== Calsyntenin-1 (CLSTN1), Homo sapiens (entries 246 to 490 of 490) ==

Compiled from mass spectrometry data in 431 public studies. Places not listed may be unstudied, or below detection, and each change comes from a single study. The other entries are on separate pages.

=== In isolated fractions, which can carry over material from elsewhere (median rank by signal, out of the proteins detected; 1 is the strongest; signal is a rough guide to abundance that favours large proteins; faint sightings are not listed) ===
H1703 cells, culture medium	no. 56 of 1100 (1 study)
cancer-associated fibroblasts, culture medium	no. 82 of 2300 (2 studies, 79 to 85)
H1650 cells, culture medium	no. 47 of 730 (1 study)
mesenchymal stromal cells, extracellular vesicles	no. 85 of 2200 (1 study)
LN-18 cells, culture medium	no. 44 of 510 (1 study)
LoVo cells, culture medium	no. 92 of 2100 (1 study)
HPDE H6c7 cells, culture medium	no. 46 of 510 (1 study)
stem cells from human exfoliated deciduous teeth, culture medium	no. 96 of 2100 (1 study)
HPDE cells, culture medium	no. 93 of 2000 (1 study)
LN-308 cells, culture medium	no. 70 of 1100 (1 study)
HUVEC, culture medium	no. 130 of 3100 (1 study)
breast cancer cell lines, culture medium	no. 91 of 1500 (1 study)
cerebrospinal fluid, extracellular vesicles	no. 87 of 1300 (1 study)
LN-229 cells, culture medium	no. 34 of 200 (1 study)
SW1573 cells, culture medium	no. 80 of 970 (1 study)
Huh7 cells, culture medium	no. 97 of 1400 (1 study)
bone marrow mesenchymal stem cells, culture medium	no. 72 of 760 (2 studies, 45 to 98)
HS-5 cells, culture medium	no. 120 of 1900 (1 study)
induced pluripotent stem cells, culture medium	no. 110 of 1600 (1 study)
articular cartilage explants, culture medium	no. 58 of 460 (1 study)
glioblastoma cells, culture medium	no. 140 of 2300 (2 studies, 130 to 150)
fibroblasts, culture medium	no. 67 of 510 (2 studies, 14 to 120)
3D bone model, culture medium	no. 160 of 2300 (1 study)
PC-3 cells, extracellular vesicles	no. 200 of 3600 (1 study)
adipose-derived mesenchymal stem cells, culture medium	no. 57 of 270 (1 study)
ASC52telo cells, extracellular vesicles	no. 210 of 3700 (1 study)
nasal epithelial cells, mucus	no. 220 of 4000 (1 study)
mesenchymal stem cells, culture medium	no. 110 of 950 (1 study)
pancreatic cells, culture medium	no. 72 of 370 (1 study)
adipose-derived stem cells, culture medium	no. 100 of 700 (1 study)
dermal fibroblasts, culture medium	no. 150 of 1500 (2 studies, 110 to 180)
cardiac fibroblasts, culture medium	no. 49 of 160 (1 study)
bronchial epithelial cells, mucus	no. 250 of 4000 (1 study)
brain microvascular endothelial cells, extracellular vesicles	no. 190 of 2200 (2 studies, 120 to 260)
IMR-90 cells, culture medium	no. 67 of 270 (1 study)
LNCaP cells, extracellular vesicles	no. 260 of 3800 (1 study)
adipose-derived mesenchymal stromal cells, culture medium	no. 120 of 870 (4 studies, 85 to 260)
AGS cells, extracellular vesicles	no. 170 of 1400 (1 study)
LoVo cells, extracellular vesicles	no. 200 of 2000 (1 study)
H2228 cells, culture medium	no. 160 of 1300 (1 study)
COLO 205 cells, extracellular vesicles	no. 210 of 2100 (1 study)
amniotic mesenchymal stem cells, culture medium	no. 140 of 970 (1 study)
adipocytes, culture medium	no. 190 of 1600 (1 study)
osteochondral explant culture medium, culture medium	no. 100 of 450 (1 study)
IGR37 cells, insoluble secretome fraction	no. 100 of 420 (1 study)
T98G cells, culture medium	no. 100 of 450 (1 study)
amniotic epithelial cells, culture medium	no. 150 of 890 (1 study)
neuroblastoma tumoroids, culture medium	no. 190 of 1200 (1 study)
THP-1 cells, culture medium	no. 250 of 2000 (1 study)
AGS cells, extracellular vesicles (Homo sapiens with Helicobacter pylori)	no. 230 of 1600 (1 study)
MDA-MB-231 cells, extracellular vesicles	no. 230 of 1600 (2 studies, 170 to 290)
tumoroids, culture medium	no. 170 of 760 (1 study)
Caco-2 cells, culture medium	no. 290 of 2100 (2 studies, 83 to 500)
OE21 cells, culture medium	no. 230 of 1200 (1 study)
myotubes, culture medium	no. 330 of 2500 (1 study)
blood serum, depleted of abundant proteins	no. 220 of 1100 (1 study)
amniotic fluid, depleted of abundant proteins (Homo sapiens with Human cytomegalovirus)	no. 210 of 960 (1 study)
SK-OV-3 cells, extracellular vesicles	no. 230 of 1200 (1 study)
blood plasma, depleted of abundant proteins	no. 250 of 1300 (4 studies, 190 to 360)
blood plasma, extracellular vesicles	no. 200 of 830 (2 studies, 130 to 270)
THP-1 macrophages, culture medium	no. 230 of 1100 (2 studies, 220 to 250)
pancreatic cancer cell lines, cell surface	no. 420 of 3600 (1 study)
MCF-7 cells, extracellular vesicles	no. 320 of 2000 (2 studies, 12 to 630)
pancreatic cancer cells, culture medium	no. 300 of 1300 (1 study)
HEK293T cells, extracellular vesicles	no. 380 of 2100 (3 studies, 360 to 870)
Expi293F cells, extracellular vesicles	no. 450 of 2900 (1 study)
HEK293T cells, REEP5-positive ER membrane vesicles	no. 520 of 3700 (1 study)
HCT116 cells, extracellular vesicles	no. 370 of 1800 (1 study)
JEG-3 cells, extracellular vesicles (Homo sapiens with Zika virus)	no. 350 of 1600 (1 study)
RL95-2 cells, extracellular vesicles	no. 340 of 1400 (1 study)
HepG2 cells, culture medium	no. 300 of 1100 (1 study)
SW480 cells, extracellular vesicles	no. 420 of 2000 (1 study)
MOLM-14 cells, extracellular vesicles	no. 510 of 2800 (1 study)
DiFi cells, extracellular nanoparticles	no. 350 of 1300 (1 study)
pancreatic stellate cells, culture medium	no. 450 of 2100 (1 study)
AC16 cells, extracellular vesicles	no. 480 of 2000 (1 study)
breast fibroblasts, extracellular vesicles	no. 490 of 1900 (1 study)
platelets, secretome	no. 530 of 1900 (1 study)
SEM cells, cell surface	no. 640 of 2400 (1 study)
metastatic melanoma tissue, extracellular vesicles	no. 1000 of 6000 (1 study)
cerebral cortex, synaptoneurosomes	no. 1100 of 5400 (1 study)
angular gyrus, Sarkosyl-soluble fraction	no. 980 of 4000 (1 study)
hippocampus, RIPA buffer extract	no. 1000 of 4200 (1 study)
angular gyrus, sarkosyl-insoluble fraction	no. 1500 of 7500 (1 study)
white matter, extracellular vesicles	no. 1000 of 3500 (1 study)
brain white matter, myelin	no. 1300 of 4600 (1 study)
cerebral cortex, microvessels	no. 1600 of 6100 (1 study)
A549 cells, early endosomes (Homo sapiens with Influenza A virus)	no. 1900 of 7400 (1 study)

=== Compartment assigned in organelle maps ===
cytosol, including cytoskeleton (UniProt gives postsynaptic cell membrane and endoplasmic reticulum)	HCC827 cells, NCI-H322 cells
cytosol (UniProt gives postsynaptic cell membrane and endoplasmic reticulum)	NCI-H1975 cells
Golgi apparatus, including endosome and lysosome	MCF7 cells
golgi apparatus	HEK293 cells

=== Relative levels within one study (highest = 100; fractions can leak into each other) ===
prostate cancer cell lines 100, central nervous system cancer cell lines 87, endometrium cancer cell lines 76, upper aerodigestive tract cancer cell lines 75, down to autonomic ganglia cancer cell lines 31
BT-549 cells 100, HCC1954 cells 78, HCC1569 cells 61, HCC70 cells 55, down to LCC2 cells 37
MDA-MB-157 cells 100, SUM149PT cells 84, HCC1419 cells 72, HCC38 cells 65, down to T47D cells 39
HCC2157 cells 100, BT-549 cells 71, SUM185PE cells 65, MDA-MB-453 cells 62, down to MDA-MB-468 cells 44
HT-29 cells 100, induced pluripotent stem cells 66, RKO cells 41
embryoid bodies 100, foreskin fibroblasts 61, embryonic stem cells 54
embryoid bodies 100, embryonic stem cells 76, foreskin fibroblasts 54
SEM cells cell surface 100, SUP-B15 cells cell surface 63, BV-173 cells cell surface 45
dermal fibroblasts culture medium 100, adipose-derived mesenchymal stromal cells culture medium 97, adipose-derived mesenchymal stromal cells extracellular vesicles 3, dermal fibroblasts extracellular vesicles 1
P12-ICHIKAWA cells 100, CCRF-HSB-2 cells 99, SUP-B15 cells 98, MOLT-17 cells 79, down to NALM-16 cells 34
SU.86.86 cells 100, KYSE-270 cells 51, COR-L24 cells 30, TT cells 5
CAL-33 cells 100, HEK293T cells 46, Jurkat cells 37, SK-N-AS cells 10
fractions of HEK293T cells: REEP5-positive ER membrane vesicles 100, microsomes 20, whole 8
fractions of MDA-MB-231 cells: motile vesicles 100, large extracellular vesicles 64, blebbisomes 61, small extracellular vesicles 47

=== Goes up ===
human 22Rv1 prostate cancer cells vs human RWPE-1 benign prostate epithelial cells | 22Rv1 prostate cancer cells vs benign RWPE-1 cells, both in MEM | 1.7-fold (n=3)
surgically resected breast tissue from patients with triple-negative breast cancer | triple-negative breast tumor vs matched adjacent non-tumor tissue | 1.9-fold (n=9)
primary normal human bronchial epithelial cells (NHBE) grown in culture | SARS-CoV-2 infection vs mock, both vehicle-treated | 3.1-fold (n=6)
human Calu-3 lung adenocarcinoma cells | ancestral SARS-CoV-2 (7 days) vs UV-inactivated ancestral virus | 1.5-fold (n=3)
human Calu-3 lung adenocarcinoma cells | ancestral SARS-CoV-2 (7 days) vs not infected | 1.6-fold (n=3)
human Calu-3 lung adenocarcinoma cells | alpha variant SARS-CoV-2 (7 days) vs not infected | 2.1-fold (n=3)
human cerebral organoids derived from stem cells | day 70 vs day 0 of differentiation | 1.4-fold (n=4)
conditioned basal media from primary human coronary artery smooth muscle cells | L37AY40A mutant anastellin (30 µM, 24 h) vs untreated | 3.3-fold (n=3)
10-week cortical organoids differentiated from human induced pluripotent stem cells vs human induced pluripotent stem cells (UCLiOO017-A-1 line) | cortical organoids (IDMA medium) vs undifferentiated iPSCs | 2-fold (n=3)
normal human dermal fibroblasts cultured in vitro | conversion into adipocyte-like cells vs non-converted fibroblasts | 7.1-fold (n=6)
adipocytes differentiated in culture from stromal vascular fraction cells of human subcutaneous adipose tissue | rosiglitazone vs solvent control | 2.2-fold (n=7)
embryoid bodies differentiated from human H9 embryonic stem cells vs human H9 embryonic stem cells | embryoid body differentiation vs undifferentiated stem cells | 1.8-fold (n=3)
embryoid bodies differentiated from human HS980 embryonic stem cells vs human HS980 embryonic stem cells | embryoid body differentiation vs undifferentiated stem cells | 1.3-fold (n=3)
human HCT116 cells with auxin-inducible degron-tagged UPF1 | auxin-induced UPF1 depletion (24 h) vs DMSO | 1.6-fold (n=4)
human HEK293T cells | chronic heat stress 39 °C for 1 day vs 37 °C, wild type | 1.6-fold (n=3)
human HEK293T cells | chronic heat stress 39 °C for 4 days vs 37 °C, wild type | 1.5-fold (n=3)
human HepG2 cells | simvastatin (25 µM, 48 h) vs vehicle control | quantified only in simvastatin (n=3, technical repeats)
human HMC3 microglial cells | Torin2 (24 h) vs DMSO | 2.1-fold (n=3)
human HT-1080 fibrosarcoma cells | RSL3 vs vehicle (DMSO) | 1.6-fold (n=3)
human Huh7 hepatoma cells | 10 mM FAC vs untreated | 1.8-fold (n=4)
human Huh7 hepatoma cells | 10 mM FAC with copper vs untreated | 1.9-fold (n=4)
human hiPSC-derived Ngn2-induced neurons vs human hiPSCs | Ngn2-induced neurons (18 days) vs hiPSCs | 1.7-fold (n=2)
human iPSC-derived cells carrying doxycycline-inducible NGN2, cultured feeder-free | day 14 of neuronal induction vs undifferentiated iPSCs | 1.7-fold (n=3)
human induced pluripotent stem cells 201B7 vs human dermal fibroblasts HDF1388 in culture | iPSC 201B7 vs parental dermal fibroblasts | quantified only in iPSC (n=3)
human KOLF2.1J iPSCs differentiated into neurons in culture | day 7 of neuronal differentiation vs undifferentiated iPSCs | 14-fold (n=5)
human KOLF2.1J iPSCs differentiated into neurons in culture | day 10 of neuronal differentiation vs undifferentiated iPSCs | 5.6-fold (n=5)
human KOLF2.1J iPSCs differentiated into neurons in culture | day 14 of neuronal differentiation vs undifferentiated iPSCs | 3.3-fold (n=5)
human KOLF2.1J iPSCs differentiated into neurons in culture | day 21 of neuronal differentiation vs undifferentiated iPSCs | 7.2-fold (n=5)
human KOLF2.1J iPSCs differentiated into neurons in culture | day 28 of neuronal differentiation vs undifferentiated iPSCs | 13-fold (n=5)
human Ff-I01 iPSCs differentiated into hepatocyte-like cells in 2D culture | day 7 of differentiation vs day 0 iPSCs | 1.3-fold (n=3)
human Ff-I01 iPSCs differentiated into hepatocyte-like cells in 2D culture | day 11 of differentiation vs day 0 iPSCs | 2.1-fold (n=3)
human Ff-I01 iPSCs differentiated into hepatocyte-like cells in 2D culture | day 13 of differentiation vs day 0 iPSCs | 2.4-fold (n=3)
human jejunal enteroids derived from adult stem cells | apical-out suspension culture vs Matrigel culture, both in differentiation medium for 6 days | 3.2-fold (n=4)
human K029A melanoma cells | pitavastatin (24 h) vs DMSO, in BRAF-inhibitor resistant cells | 4-fold (n=3)
chronically BRAF-inhibitor adapted human K029A melanoma cells | pitavastatin (24 h) vs DMSO, in LacZ-expressing cells | 2.2-fold (n=3)
lung tissue of non-small cell lung cancer patients | lung tumor vs normal tumor-adjacent tissue | 1.7-fold (n=25)
human MDA-MB-231 breast cancer cells | palbociclib (7 days) vs DMSO, in serum-containing medium | 1.6-fold (n=2)
human MDA-MB-231 breast cancer cells | palbociclib (7 days) vs DMSO, serum-free medium for the last 24 h | 1.4-fold (n=3)
conditioned medium of immortalized Duchenne muscular dystrophy human myotubes | TGFb1 (20 ng/ml, 5 h) vs untreated, both with control siRNA | 2.4-fold (n=3)
conditioned medium of immortalized Duchenne muscular dystrophy human myotubes | TGFb1 (20 ng/ml, 5 h) vs untreated, both with SETDB1 knockdown | 2.1-fold (n=3)
human OCI-Ly8 diffuse large B cell lymphoma cells | EZH2 inhibitor vs DMSO | 2.4-fold (n=4)
human OCI-Ly8 diffuse large B cell lymphoma cells | DOT1L inhibitor plus EZH2 inhibitor vs DMSO | 1.9-fold (n=4)
human PC3 prostate cancer cells vs human RWPE-1 benign prostate epithelial cells | PC3 prostate cancer cells vs benign RWPE-1 cells, both in MEM | 1.9-fold (n=3)
human RWPE-1 benign prostate epithelial cells | KSFM vs MEM culture medium in RWPE-1 cells | 1.5-fold (n=3)
in vitro differentiated human SGBS adipocytes | 10 µM TBBPA vs DMSO (8 days) | 2.3-fold (n=4)
retinoic acid-differentiated human SH-SY5Y neuroblastoma cells | BCH-HSP-C01 vs DMSO vehicle, in AP4B1 wild type cells | 2-fold (n=6)
retinoic acid-differentiated human SH-SY5Y neuroblastoma cells | BCH-HSP-C01 vs DMSO vehicle, in AP4B1 knockout cells | 2.8-fold (n=6)
human SH-SY5Y neuroblastoma cells | differentiated vs undifferentiated, wild type | quantified only in Diff WT (n=3)
full-thickness skin biopsies from leg wounds of healthy older adults | 2 days after wounding vs 1 day after wounding | 1.4-fold (n=14)
human SU-DHL-6 diffuse large B cell lymphoma cells | EZH2 inhibitor vs DMSO | 1.5-fold (n=4)
human SW1222 colorectal cancer cells | hypoxia vs normoxia, both at pH 6.4 | 2.2-fold (n=3)
human SW1222 colorectal cancer cells | acidic pH 6.4 vs pH 7.4, both in hypoxia | 2.2-fold (n=3)
human naive pluripotent stem cells differentiated in 2D culture toward trophectoderm | 2% DMSO vs N2B27 medium without DMSO | 1.6-fold
human VCaP prostate cancer cells after 2 days in hormone-deprived medium | 1 nM R1881 for 28 h vs DMSO | 1.9-fold (n=3)
tissue-engineered human veins | reconditioning with whole blood vs decellularized | 1.9-fold (n=15)

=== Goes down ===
human A549-ACE2 cells | SARS-CoV-2 infection (24 h) vs uninfected | 2-fold (n=2)
albumin-depleted amniotic fluid from pregnant women | about 31-33 weeks vs about 20 weeks of gestation | 1.4-fold (n=7)
concentrated conditioned medium of human bone marrow-derived multipotent stromal cells cultured in serum-free medium | CHIR99021 plus IFN-gamma vs untreated | 1.6-fold (n=4)
brain organoids derived from human induced pluripotent stem cells | prototypic OROV BeAn infection vs mock | quantified only in Mock (n=3)
brain organoids derived from human induced pluripotent stem cells | novel reassortant OROV infection vs mock | quantified only in Mock (n=3)
primary normal human bronchial epithelial cells (NHBE) grown in culture | DZNep vs vehicle, SARS-CoV-2 infected | 1.8-fold (n=6)
human Calu-3 cells | SARS-CoV-2 infection (24 h) vs mock | 2-fold (n=3)
cerebrospinal fluid from human donors | 1% blood spike-in vs no blood | 3.2-fold (n=4)
cerebrospinal fluid from human patients | subarachnoid hemorrhage vs control | 1.7-fold (n=4)
cultured human cells (FamC set) | Torin vs DMSO | 1.4-fold (n=4)
conditioned medium of human H1299 leader subpopulation cells vs conditioned medium of human H1299 follower subpopulation cells | leader vs follower subpopulation | 2.3-fold (n=4)
culture medium of human HaCaT keratinocytes | V8 protease (24 h) vs vehicle control | 1.6-fold (n=5)
human HEK293 cells | BI03058451 (1 µM, 24 h) vs DMSO | 3.9-fold (n=3)
human HEK293 cells | cycloheximide (100 µg/ml, 24 h) vs DMSO | 3.4-fold (n=3)
human HEK293 cells | CC-885 (1 µM, 24 h) vs DMSO | 2.9-fold (n=3)
human HEK cells with inducible His-tagged SPG7 | doxycycline-induced SPG7 E409Q vs uninduced (DMSO) | 1.9-fold (n=5)
extracellular vesicles from human HEK-293T cells | TSPAN2 overexpression vs CD63 overexpression | 1.8-fold (n=3)
extracellular vesicles from human HEK-293T cells | TSPAN3 overexpression vs CD63 overexpression | 1.7-fold (n=3)
culture medium of differentiated human HepaRG cells | 10 µM tebufenpyrad vs DMSO solvent control, 24 h | 3.8-fold (n=3)
human HFFF-TERT fibroblasts | vaccinia virus 12 h vs 18 h mock | 2.2-fold (n=3)
human HFFF-TERT fibroblasts | vaccinia virus 18 h vs 18 h mock | 2.3-fold (n=3)
human HFFF-TERT fibroblasts, cell-surface glycoprotein enrichment | vaccinia virus infection (18 h) vs mock | 2.7-fold (n=2)
human HT-1080 cells | NCGC-6782 (1 µM, 24 h) vs DMSO | 1.8-fold (n=4)
human Huh7 hepatoma cells | MERS-CoV infection (24 h) vs mock | 2.2-fold (n=3)
secretome (conditioned medium) of human Huh-7 cells | 5 uM alpha-amanitin (24 h) vs DMSO control | 2.1-fold (n=2)
proliferative early-passage human IMR90 lung fibroblasts | Inflachromene (5 days) vs untreated | 1.6-fold (n=3)
induced hepatocytes differentiated from human iPSCs in culture vs human induced pluripotent stem cells | induced hepatocytes vs iPSCs, both control | 2.6-fold (n=5)
H9 human embryonic stem cells differentiating into induced neurons by NGN2 induction | day 1 vs day 0 of neuronal differentiation | 1.7-fold (n=2)
H9 human embryonic stem cells differentiating into induced neurons by NGN2 induction | day 2 vs day 0 of neuronal differentiation | 1.9-fold (n=2)
H9 human embryonic stem cells differentiating into induced neurons by NGN2 induction | day 4 vs day 0 of neuronal differentiation | 2.7-fold (n=2)
H9 human embryonic stem cells differentiating into induced neurons by NGN2 induction | day 6 vs day 0 of neuronal differentiation | 2.6-fold (n=2); this study has 3 more such comparisons
human iPSC-derived cardiomyocytes | day 60 vs day 5 of maturation, wild type | quantified only in WT day 5 (n=3)
human iPSC-derived (KOLF2.1J) neurons differentiated for 21 days | H1N1 (MOI 5, 48 h) vs mock infection | 1.5-fold (n=3)
human iPSC-derived (KOLF2.1J) neurons differentiated for 21 days | HSV-1 (MOI 0.1, 5 days) vs mock infection | 2.1-fold (n=3)
human K029A melanoma cells | pitavastatin plus GGPP vs pitavastatin alone, in BRAF-inhibitor resistant cells | 3.7-fold (n=3)
iPSC-derived kidney organoids at day 20 of differentiation | hypoxia (1% O2, 48 h) vs normoxia at day 20 | 2.2-fold (n=4)
iPSC-derived kidney organoids at day 25 of differentiation | hypoxia (1% O2, 48 h) then 5-day normoxic recovery vs normoxia at day 25 | 1.9-fold (n=4)
human LNCaP cells | compound T (48 h) vs DMSO | 2.7-fold (n=3)
extracellular vesicles secreted by human MOLM-14 acute myeloid leukemia cells | 100 nM crenolanib vs DMSO control | 2.8-fold (n=3)
extracellular vesicles secreted by human MOLM-14 acute myeloid leukemia cells | 10 nM crenolanib plus 50 nM HPI-1 vs DMSO control | 2.3-fold (n=3)
human NCI-H1944 lung adenocarcinoma cells | IFN-γ (48 h) vs no IFN-γ, both with negative control siRNA | 1.3-fold (n=3)
human NCI-H1944 lung adenocarcinoma cells | IFN-γ (24 h) vs no IFN-γ, both with PTP4A1 siRNA | 1.6-fold (n=3)
human NCI-H1944 lung adenocarcinoma cells | IFN-γ (48 h) vs no IFN-γ, both with PTP4A1 siRNA | 1.6-fold (n=3)
human PANC-1 pancreatic carcinoma cells | vvDD-IL15 vaccinia virus infection vs mock | 1.3-fold (n=4)
human PANC-1 pancreatic carcinoma cells | vvDD-IL2 vaccinia virus infection vs mock | 1.4-fold (n=4)
human ReNcell neural stem cells differentiated into neurons | day 3 vs day 0 of neuronal induction, 3D culture | 1.6-fold (n=2)
human ReNcell neural stem cells differentiated into neurons | day 8 vs day 0 of neuronal induction, 3D culture | 1.8-fold (n=2)
human ReNcell neural stem cells differentiated into neurons | day 18 vs day 0 of neuronal induction, 3D culture | 2.2-fold (n=2)
human induced pluripotent stem cell-derived retinal pigment epithelium monolayers | 12 h after enzymatic dissociation vs undissociated monolayer | 3.2-fold (n=3)
human induced pluripotent stem cell-derived retinal pigment epithelium monolayers | 48 h after enzymatic dissociation vs undissociated monolayer | 1.4-fold (n=3)
in vitro differentiated human SGBS adipocytes | 10 µM TBBPS vs DMSO (8 days) | 2-fold (n=4)
culture supernatant of human THP-1 cells | TNF plus cycloheximide (4 h) vs before treatment | 3.2-fold (n=4)
culture supernatant of human THP-1 cells | TNF plus cycloheximide (24 h) vs before treatment | 27-fold (n=4)
culture supernatant of human U937 cells | TNF plus Smac mimetic plus IDN-6556 (3 h) vs untreated | 3.7-fold (n=4)
culture supernatant of human U937 cells | TNF plus Smac mimetic plus IDN-6556 (7 h) vs untreated | 45-fold (n=4)
culture supernatant of human U937 cells | IDN-6556 added to TNF plus Smac mimetic (7 h) | 25-fold (n=4)
urine of adult people | CKD stage 5 vs healthy controls | 5.4-fold (n=6)
vitreous humor of patients undergoing vitrectomy, depleted of abundant proteins | proliferative diabetic retinopathy vs idiopathic epiretinal membrane | 2.5-fold (n=4)
vitreous humor of patients undergoing vitrectomy, depleted of abundant proteins | proliferative diabetic retinopathy vs age-related macular degeneration | 3.3-fold (n=3)

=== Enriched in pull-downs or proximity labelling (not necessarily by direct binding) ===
newly synthesized proteins enriched by click chemistry from culture medium of human A375 melanoma cells | AHA-labeled newly synthesized protein enrichment vs methionine-only negative control, both untreated | quantified only in AHA control (n=4)
anti-p62 immunoprecipitates from human A549 cells vs IgG control immunoprecipitates from human A549 cells | p62 pull-down vs IgG control, untreated cells | quantified only in p62 IP untreated (n=4)
immunoprecipitates from human chronic lymphocytic leukemia cells vs immunoprecipitates from human B-cell lysates | TCL1A antibody pull-down vs IgG isotype control | quantified only in CLL TCL1A IP (n=3)
click-chemistry biotin pull-downs of newly synthesized secreted proteins from human HCT116 cells | HPG-labelled pull-down vs methionine control pull-down, untreated, in 1% FBS | quantified only in HPG 1% FBS (n=2)
Sec61b pull-downs from human HEK293 cells | wild-type Sec61b pull-down with ER stress-inducing drug vs control pull-down | quantified only in Sec61b WT + drug (n=2)
culture medium of human 293T cells | biotinylated glycoproteins vs non-biotinylated background, parental cells | 5.4-fold (n=4)
culture medium of human 293T cells | biotinylated glycoproteins vs non-biotinylated background, TECPR2 mutant cells | 13-fold (n=4)
APEX2 proximity-labelling streptavidin pull-downs from human U2OS Flp-In T-REx cells expressing mitochondria-anchored FRB-FIS1 | APEX2-ULK1-K46I vs APEX2 alone, both tethered to mitochondria | 3.2-fold (n=3)

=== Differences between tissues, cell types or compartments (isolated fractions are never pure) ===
extracellular vesicles isolated by density gradient from postmortem brain tissue of individuals with Alzheimer's disease | density fraction 4 (endo-lysosomal-enriched EVs) vs fraction 1 (plasma membrane-enriched EVs) | 1.8-fold higher (n=8)
extracellular vesicles isolated by density gradient from postmortem brain tissue of individuals with Alzheimer's disease | density fraction 7 (mitochondria-enriched EVs) vs fraction 4 (endo-lysosomal-enriched EVs) | 2-fold lower (n=8)
Homo sapiens cardiac progenitor cells extracellular vesicles | P1 subpopulation vs unfractionated bulk sEVs | 2.2-fold lower (n=4)
Homo sapiens cardiac progenitor cells extracellular vesicles | P2 subpopulation vs unfractionated bulk sEVs | 2.3-fold lower (n=4)
small extracellular vesicles from human cardiac progenitor cell cultures, SEC-separated | P3 vs P2 subpopulation | 3-fold higher (n=4)
cortical brain tissue of healthy adult humans | isolated cerebral vessels vs bulk cortical tissue | 4-fold lower (n=4)
Homo sapiens cerebrospinal fluid | extracellular vesicles vs input CSF | 2.4-fold lower (n=2, technical repeats)
conditioned medium of human DiFi colorectal cancer cells | exomeres vs extracellular vesicle pellet, 2D culture | 31-fold higher (n=3)
conditioned medium of human DiFi colorectal cancer cells | supermeres vs extracellular vesicle pellet, 2D culture | 58-fold higher (n=3)
conditioned medium of human DiFi colorectal cancer cells | exomeres vs extracellular vesicle pellet, 3D culture | 2.7-fold higher (n=3)
conditioned medium of human DiFi colorectal cancer cells | supermeres vs extracellular vesicle pellet, 3D culture | 3.2-fold higher (n=3)
conditioned medium of human DiFi colorectal cancer cells grown in a 3D hollow-fiber bioreactor | non-vesicular fraction vs small EVs | quantified only in Non-vesicular (n=4)
Homo sapiens | foreskin fibroblasts vs HS980 embryonic stem cells | 1.4-fold lower (n=3)
human HEK293T cells expressing cleavable epitope-tagged REEP5 | microsomes vs cell lysate | 2.5-fold higher (n=3)
Homo sapiens | HT-29 cells vs iPSCs | 1.5-fold higher (n=3)
extracellular vesicles from human MDA-MB-231 breast cancer cells | MoVes vs small EVs | 2.2-fold higher (n=3)
Homo sapiens | RKO cells vs iPSCs | 1.6-fold lower (n=3)